**Homo sapiens TBC1 domain family member 17 (TBC1D17) (entries 1 to 223 of 447)**

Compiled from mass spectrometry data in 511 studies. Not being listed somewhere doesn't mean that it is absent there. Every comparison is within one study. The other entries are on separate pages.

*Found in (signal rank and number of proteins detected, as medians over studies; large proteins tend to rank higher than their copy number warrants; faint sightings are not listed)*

interventricular septum | no. 910 of 5400 (1 study)
perirhinal cortex | no. 990 of 4900 (1 study)
entorhinal cortex | no. 1000 of 4800 (1 study)
cardiac organoids | no. 1100 of 5200 (2 studies, 760 to 1500)
1321N1 cells | no. 1600 of 11000 (1 study)
intestine | no. 830 of 2600 (1 study)
CA1 region of hippocampus | no. 1200 of 5300 (1 study)
myocardium | no. 1400 of 6000 (1 study)
temporal cortex | no. 1300 of 4800 (2 studies, 990 to 1600)
Purkinje cells | no. 1100 of 3400 (1 study)
medulloblastoma tumor | no. 1800 of 8300 (1 study)
skeletal muscle fibers | no. 960 of 2300 (6 studies, 720 to 1900)
mesangial cells | no. 1700 of 6800 (1 study)
differentiated neurons | no. 1200 of 3200 (1 study)
substantia nigra | no. 1500 of 5000 (2 studies, 1300 to 1800)
brainstem | no. 1400 of 4000 (1 study)
muscle-tendon tissue | no. 1200 of 3000 (1 study)
osteoblasts | no. 1800 of 7100 (1 study)
SaOS-2 cells | no. 1800 of 7000 (1 study)
olfactory bulb | no. 1300 of 3300 (1 study)
adrenal gland | no. 1900 of 6900 (2 studies, 1700 to 2200)
brain organoids (Homo sapiens with Oropouche virus) | no. 1700 of 5200 (1 study)
jejunal enteroids | no. 2000 of 6700 (1 study)
blood | no. 1400 of 3400 (1 study)
skeletal muscle | no. 1400 of 3200 (7 studies, 850 to 2700)
MFM223 and MDA-MB-231 cells | no. 2000 of 6900 (1 study)
induced neurons | no. 2100 of 7600 (3 studies, 2100 to 3700)
cerebral cortex | no. 1800 of 5500 (5 studies, 870 to 2700)
synovial membrane | no. 2100 of 7000 (1 study)
prefrontal cortex | no. 2300 of 8500 (1 study)
articular chondrocytes | no. 2100 of 7200 (1 study)
medulloblastoma | no. 2200 of 7700 (2 studies, 1800 to 2700)
organotypic epidermis | no. 2100 of 6700 (1 study)
brain | no. 1700 of 4500 (4 studies, 1300 to 2100)
hippocampus | no. 1700 of 4200 (3 studies, 1400 to 2000)
soleus muscle | no. 1800 of 4700 (2 studies, 1100 to 2500)
sperm | no. 1900 of 5000 (4 studies, 990 to 2800)
exocrine pancreas | no. 2000 of 5800 (2 studies, 1700 to 2400)
premotor cortex | no. 1600 of 3700 (1 study)
frontal cortex | no. 2000 of 5300 (2 studies, 1400 to 2600)
D283 Med cells | no. 2700 of 9600 (1 study)
LX-2 cells | no. 2400 of 7300 (2 studies, 2200 to 2600)
giant cell tumor of bone cells | no. 2300 of 7000 (1 study)
cortical organoids | no. 1900 of 4900 (4 studies, 1400 to 2300)
jejunal mucosa | no. 2200 of 6400 (1 study)
dentate gyrus | no. 2000 of 4900 (1 study)
HFFF2 cells | no. 2300 of 6700 (1 study)
iPSC-derived dopaminergic neurons | no. 2600 of 8800 (1 study)
iPSC-derived astrocytes | no. 2300 of 6900 (3 studies, 2200 to 3100)
trigeminal ganglion | no. 1300 of 2300 (1 study)
iPSC-derived neurons | no. 2400 of 7500 (4 studies, 1800 to 4100)
neuroepithelial stem cells | no. 1600 of 3200 (1 study)
skin organoid epidermis | no. 2400 of 7100 (1 study)
thyroid | no. 1300 of 1900 (1 study)
cultured adipocytes | no. 2200 of 6000 (1 study)
pancreas | no. 2300 of 6200 (3 studies, 1500 to 3400)
cerebellum | no. 1800 of 3700 (4 studies, 1600 to 2200)
MDA-MB-468 cells | no. 2700 of 8800 (2 studies, 2100 to 3400)
bone marrow plasma cells | no. 2100 of 4900 (2 studies, 2000 to 2100)
glioblastoma cells | no. 2500 of 7200 (3 studies, 1600 to 3400)
kidney | no. 2000 of 4500 (3 studies, 1500 to 2300)
Ewing sarcoma cells | no. 2500 of 7300 (1 study)
heart left ventricle | no. 2400 of 6800 (2 studies, 2100 to 2700)
pancreatic islets | no. 2300 of 5800 (2 studies, 2100 to 2500)
bone marrow stromal stem cells | no. 1800 of 3700 (1 study)
chronic lymphocytic leukemia cells | no. 1900 of 4000 (2 studies, 1700 to 2200)
aortic smooth muscle cells | no. 2200 of 5300 (1 study)
skin | no. 2100 of 5000 (4 studies, 1700 to 3200)
white matter | no. 1800 of 3600 (3 studies, 1300 to 1900)
COR-L24 cells | no. 2800 of 8500 (1 study)
differentiated neural progenitor cells | no. 2400 of 5900 (1 study)
primary hepatocytes | no. 2300 of 5400 (2 studies, 2000 to 2500)
anterior lens capsule | no. 2300 of 5500 (1 study)
exocrine pancreas parenchyma | no. 2400 of 5900 (1 study)
jejunal enterocytes | no. 2500 of 6200 (1 study)
Hs 578T cells | no. 2300 of 5500 (1 study)
LGG275 astrocytoma cells | no. 2300 of 5300 (1 study)
subcutaneous adipose tissue | no. 2200 of 4800 (2 studies, 1700 to 2700)
hepatocytes | no. 2100 of 4500 (5 studies, 1600 to 2500)
U-87 MG cells | no. 2700 of 7400 (3 studies, 2000 to 4200)
H4 cells | no. 2300 of 5100 (1 study)
hepatocyte spheroids | no. 1900 of 3400 (2 studies, 1800 to 2000)
iPSC-derived midbrain dopaminergic neurons | no. 2700 of 6800 (2 studies, 2600 to 2700)
SK-MEL-28 cells | no. 3400 of 11000 (1 study)
placenta barrier model | no. 2800 of 7000 (1 study)
temporal artery | no. 2100 of 4200 (1 study)
heart | no. 2200 of 4300 (2 studies, 2000 to 2500)
left ventricle myocardium | no. 1800 of 2700 (2 studies, 1700 to 1800)
nasal mucosa | no. 2100 of 4000 (1 study)
osteosarcoma cells | no. 2900 of 7100 (1 study)
bone marrow mesenchymal stem cells | no. 2500 of 5500 (2 studies, 2500 to 2600)
cortical plate | no. 1700 of 2600 (1 study)
LNCaP cells | no. 2700 of 6300 (4 studies, 2500 to 3400)
B cells | no. 2400 of 4900 (2 studies, 1800 to 3000)
iPSC-derived astrocytes (Homo sapiens with JC polyomavirus) | no. 3000 of 7600 (1 study)
left ventricle | no. 2600 of 5600 (4 studies, 2200 to 3500)
IMR-90 cells | no. 3000 of 7500 (1 study)
platelets | no. 2100 of 3800 (2 studies, 1700 to 2500)
LNCaP AI cells | no. 2900 of 6700 (1 study)
breast tumor | no. 2400 of 4700 (4 studies, 1600 to 3200)
hepatic stellate cells | no. 2800 of 6400 (1 study)
cerebral organoids | no. 3100 of 7500 (3 studies, 1800 to 3300)
A375R cells | no. 2600 of 5600 (1 study)
coronary artery smooth muscle cells | no. 2100 of 3600 (2 studies, 2000 to 2200)
iPSC-derived microglia | no. 2900 of 6700 (2 studies, 2700 to 3100)
lung | no. 3300 of 8800 (3 studies)
kidney tubules | no. 2500 of 5000 (1 study)
meninges | no. 2000 of 3100 (1 study)
hESC-derived organoids | no. 3000 of 7200 (1 study)
double-positive cells | no. 2700 of 5800 (1 study)
liver spheroids | no. 2800 of 5900 (1 study)
dermal fibroblasts | no. 2800 of 5800 (6 studies, 1400 to 3900)
iPSC-derived neuronal cells | no. 3200 of 7600 (1 study)
middle temporal gyrus | no. 2100 of 3200 (1 study)
patient-derived tumoroids | no. 3000 of 6600 (1 study)
Calu-3 cells (Homo sapiens with Severe acute respiratory syndrome coronavirus 2) | no. 3200 of 7400 (3 studies, 2800 to 3700)
skin tumor | no. 3000 of 6500 (1 study)
pancreatic neuroendocrine neoplasm | no. 3100 of 7000 (1 study)
olfactory neuroepithelial cells | no. 2000 of 2900 (1 study)
synovial fibroblasts | no. 2800 of 6000 (1 study)
sensorimotor cortex | no. 2100 of 3200 (1 study)
LP-1 cells | no. 3300 of 8100 (1 study)
telencephalic organoids | no. 2800 of 5900 (1 study)
OPM-2 cells | no. 3300 of 8100 (1 study)
pancreatic cancer cell lines | no. 2200 of 3500 (1 study)
melanoma | no. 3200 of 7300 (3 studies, 2200 to 4000)
motor cortex | no. 2100 of 3000 (1 study)
LPS141 cells | no. 3000 of 6600 (1 study)
MRC-5 cells | no. 2900 of 5900 (1 study)
midbrain organoids | no. 3000 of 6300 (1 study)
breast | no. 3100 of 6600 (2 studies, 2400 to 3800)
PC-3 cells | no. 3100 of 6600 (8 studies, middle half 2700 to 3400)
kidney cortex | no. 3000 of 6200 (1 study)
HT-1080 cells | no. 3400 of 8200 (3 studies, 3400 to 4100)
MRC-5 cells (Homo sapiens with Simian adenovirus Y25 with Severe acute respiratory syndrome coronavirus 2) | no. 2900 of 5900 (1 study)
neurons | no. 2900 of 5800 (1 study)
bone marrow mesenchymal stromal cells | no. 2700 of 4800 (2 studies, 2600 to 2700)
skull | no. 2700 of 5100 (1 study)
induced pluripotent stem cells | no. 3400 of 7800 (11 studies, middle half 3100 to 3500)
Huh7 cells (Homo sapiens with MERS coronavirus) | no. 3200 of 6900 (1 study)
EA.hy926 cells | no. 3400 of 7900 (2 studies, 3000 to 3800)
NCI-H2030 cells | no. 3000 of 6200 (1 study)
H1299 cells | no. 3400 of 7500 (2 studies, 2500 to 4200)
naive T cells | no. 2900 of 5400 (1 study)
iPSC-derived cardioids | no. 2600 of 4600 (1 study)
liver | no. 2700 of 4800 (14 studies, middle half 2300 to 2900)
iPSC-derived cortical neurons | no. 2900 of 5500 (2 studies, 2000 to 3800)
Caco-2 cells | no. 3000 of 6000 (2 studies, 2900 to 3200)
peripheral blood mononuclear cells | no. 3100 of 6100 (4 studies, 2200 to 3200)
skin fibroblasts | no. 2800 of 5000 (4 studies, 920 to 3900)
occipital artery | no. 2600 of 4200 (1 study)
LS180 cells | no. 4100 of 11000 (1 study)
colon organoids | no. 3400 of 7500 (1 study)
tonsil | no. 2800 of 5000 (1 study)
kidney tubulointerstitium | no. 3300 of 6800 (1 study)
dental pulp stem cells | no. 2600 of 4400 (1 study)
Huh7 cells | no. 3600 of 8200 (5 studies, 3200 to 4000)
MM.1S cells | no. 3300 of 6800 (5 studies, 1600 to 4400)
limbal epithelial stem cells | no. 2600 of 4100 (1 study)
cervical squamous cell carcinoma cells | no. 3200 of 6300 (1 study)
PSN1 cells | no. 3800 of 8900 (1 study)
hippocampal graft (Homo sapiens with Mus musculus) | no. 3500 of 7600 (1 study)
craniopharyngioma | no. 2500 of 3600 (1 study)
occipital cortex | no. 2500 of 3800 (1 study)
dermal microvascular endothelial cells | no. 3400 of 6700 (2 studies, 2300 to 4400)
NCI-H1568 cells | no. 3500 of 7200 (1 study)
kidney tubular epithelial cells | no. 3900 of 9200 (1 study)
nasal epithelium ALI culture | no. 2700 of 4300 (1 study)
gingival fibroblasts (Homo sapiens with Human alphaherpesvirus 1) | no. 3000 of 5200 (1 study)
A549 cells | no. 3600 of 7400 (15 studies, middle half 3000 to 3900)
SK-OV-3 cells | no. 2900 of 4900 (1 study)
Ishikawa cells | no. 3400 of 6800 (1 study)
colon | no. 3100 of 5600 (2 studies, 2600 to 3600)
pancreatic stroma | no. 3000 of 5300 (1 study)
mesenchymal stem cells | no. 3600 of 7500 (1 study)
BT-474 cells | no. 3300 of 6100 (3 studies, 1600 to 4400)
SK-MEL-2 cells | no. 3400 of 6600 (1 study)
HT-29 cells | no. 4000 of 9100 (3 studies, 3900 to 4200)
induced hepatocytes | no. 3200 of 5900 (1 study)
fibroblasts | no. 2900 of 4700 (3 studies, 1000 to 4000)
aortic valve | no. 2600 of 3800 (1 study)
prostate cancer organoids | no. 3600 of 7100 (1 study)
nasal epithelium ALI culture (Homo sapiens with Severe acute respiratory syndrome coronavirus 2) | no. 2800 of 4300 (1 study)
renal proximal tubular epithelial cells | no. 3700 of 7500 (1 study)
endothelial colony forming cells | no. 3900 of 8300 (1 study)
ARPE-19 cells | no. 3400 of 6600 (2 studies, 2900 to 4000)
DAOY cells | no. 3600 of 7000 (1 study)
22Rv1 cells | no. 3400 of 6300 (4 studies, 3100 to 3900)
BT-549 cells | no. 3300 of 5900 (2 studies, 2300 to 4200)
right atrium | no. 3100 of 5200 (2 studies, 2700 to 3500)
BT-20 cells | no. 3300 of 6000 (2 studies, 2100 to 4500)
liver sinusoidal endothelial cells | no. 3500 of 6800 (1 study)
NCI-H660 cells | no. 4200 of 9500 (1 study)
esophagus | no. 3300 of 5900 (2 studies, 2700 to 3900)
iPSC-derived cardiomyocytes | no. 3400 of 6400 (4 studies, 3400 to 5500)
AsPC-1 cells | no. 3500 of 6700 (1 study)
MCF10A cells | no. 3700 of 7400 (3 studies, 2000 to 4900)
TT cells | no. 3900 of 8100 (1 study)
iPSC-derived neural cells | no. 4000 of 8300 (1 study)
T-REx-293 cells | no. 4100 of 8900 (1 study)
T cells | no. 3200 of 5300 (2 studies, 3100 to 3300)
Merkel cell carcinoma xenograft tumor (Homo sapiens with Mus musculus) | no. 4500 of 11000 (1 study)
cardiac endothelial cells | no. 4000 of 8400 (1 study)
monocyte-derived macrophages | no. 3300 of 5800 (2 studies, 2900 to 3800)
thoracic aorta | no. 3600 of 6800 (1 study)
HFFF-TERT fibroblasts | no. 3600 of 6900 (2 studies, 3600 to 3700)
renal proximal tubular epithelial cells (Homo sapiens with BK polyomavirus) | no. 3800 of 7500 (1 study)
granulosa cells | no. 3200 of 5200 (2 studies, 3100 to 3200)
colon goblet cells | no. 3600 of 6800 (1 study)
MDA-MB-231 cells | no. 3500 of 6400 (9 studies, middle half 2900 to 3700)
pancreatic tumor | no. 4000 of 8200 (2 studies, 4000 to 4100)
valve interstitial cells | no. 3900 of 7600 (1 study)
T47D cells | no. 3400 of 5900 (3 studies, 1700 to 3700)
embryonic stem cells | no. 4000 of 8100 (4 studies, 3500 to 4800)
vertebra | no. 3400 of 5700 (1 study)
hTERT RPE-1 cells | no. 3900 of 7800 (2 studies, 3500 to 4400)
blood outgrowth endothelial cells | no. 4100 of 8300 (1 study)
pleura | no. 3300 of 5500 (1 study)
memory T cells | no. 3300 of 5500 (1 study)
prostate cancer cells | no. 4400 of 9600 (1 study)
bronchial epithelial cells | no. 3300 of 5500 (1 study)
SCaBER cells | no. 3300 of 5400 (1 study)
colorectal tumor | no. 4100 of 8000 (2 studies, 2600 to 5500)